Title: Hamp2 Hepcidin-2, Mus musculus

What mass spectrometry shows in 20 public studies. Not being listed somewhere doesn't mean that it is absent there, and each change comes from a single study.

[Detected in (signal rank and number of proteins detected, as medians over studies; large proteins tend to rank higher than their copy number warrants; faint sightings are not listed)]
- urine	rank 33 of 580 (5 studies, 5 to 37)
- blood plasma	rank 310 of 1100 (3 studies, 280 to 340)
- hepatocytes	rank 2500 of 5900 (2 studies, 1800 to 3100)
- liver	rank 3200 of 6000 (8 studies, middle half 2500 to 4400)

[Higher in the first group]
- 8 weeks of hormone pellet vs before treatment, in urine of mice: 7x (n=8)

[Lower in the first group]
- HFpEF model (high-fat diet plus angiotensin II, vehicle) vs sham control on chow, in blood plasma of aged female C57BL/6J mice: 7.4x (n=6)
- hepatocyte-specific Atg7 knockout vs control, in cytoplasmic fraction of livers from 3-month-old C57BL/6 mice: 15x
- hepatocyte Atg7 knockout with p62 S351A vs control, in cytoplasmic fraction of livers from 3-month-old C57BL/6 mice: 8.8x
- proximal tubule megalin deletion vs Cre-negative control, before cardiac arrest and CPR, in 24 h urine collections from adult LRP2(fl/fl);apoE-Cre mice: 7.9x (n=2)

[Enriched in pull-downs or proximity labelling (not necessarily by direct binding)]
- LysoTag (L+) lysosome IP vs control (L-) IP, in lysosome immunoprecipitates from liver of adult mice: 99x (n=3)